== Arabidopsis thaliana OEP24B, Outer envelope pore protein 24B, chloroplastic [Q8H0Y1] ==

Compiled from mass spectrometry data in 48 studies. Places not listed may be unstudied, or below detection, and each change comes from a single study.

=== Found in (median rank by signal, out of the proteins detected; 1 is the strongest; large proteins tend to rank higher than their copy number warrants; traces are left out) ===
  cultured cells — no. 680 of 3500 (3 studies, 410 to 1600)
  seed — no. 1500 of 7800 (1 study)
  cell suspension culture — no. 1200 of 4800 (1 study)
  root — no. 1400 of 6600 (5 studies, 830 to 1900)
  seedling — no. 1200 of 4300 (15 studies, middle half 1100 to 1500)
  dry seed — no. 1100 of 2800 (1 study)
  shoot — no. 1600 of 4400 (5 studies, 1100 to 1900)
  rosette — no. 1900 of 4600 (2 studies, 1500 to 2300)
  whole plant — no. 2000 of 4600 (5 studies, 1300 to 3300)
  leaf — no. 1600 of 3100 (8 studies, middle half 1300 to 1800)

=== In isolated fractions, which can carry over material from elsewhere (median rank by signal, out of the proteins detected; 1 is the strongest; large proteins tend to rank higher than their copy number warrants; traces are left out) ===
  root, plasma membrane — no. 580 of 4800 (1 study)
  leaf, thylakoid membranes — no. 560 of 2000 (1 study)
  inflorescence, nuclei-enriched extract — no. 720 of 3200 (1 study)
  shoot, thylakoids — no. 740 of 2600 (1 study)
  seed, polysomes — no. 1200 of 5300 (1 study)

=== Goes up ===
  rosette leaves of hydroponically grown Arabidopsis thaliana Col-0 plants | iron deficiency vs control | 2.4× (n=4)
  rosette leaves of hydroponically grown Arabidopsis thaliana Col-0 plants | simultaneous copper and iron deficiency vs control | 2.3× (n=4)
  whole seedlings of Arabidopsis thaliana Col-0 grown 3 days in the dark | 24 h white light vs 0 h (etiolated) | 1.5× (n=3)
  Arabidopsis thaliana cell suspension cultures | light-grown vs dark-grown | 2.1× (n=4)

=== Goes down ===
  Arabidopsis thaliana Col-0 plants | carbon starvation vs control with carbon | 1.6× (n=4)
  Arabidopsis thaliana Col-0 plants | nitrogen starvation vs control with nitrogen | 1.6× (n=4)
  Arabidopsis thaliana plants | carbon starvation vs control with carbon, in atg7 knockout | 1.5× (n=4)
  Arabidopsis thaliana plants | carbon starvation vs control with carbon, in atg8 nine-gene mutant | 1.9× (n=4)

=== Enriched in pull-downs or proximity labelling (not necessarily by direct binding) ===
  anti-FLAG pull-downs from flowers of Arabidopsis thaliana | NRPD1-3xFLAG pull-down vs nrpd1-3 mutant without tag | 2.2× (n=3)
  streptavidin pull-downs of biotinylated proteins from Arabidopsis thaliana seedlings expressing TurboID | ERC1-TurboID pull-down vs TurboID alone | 2.3× (n=3)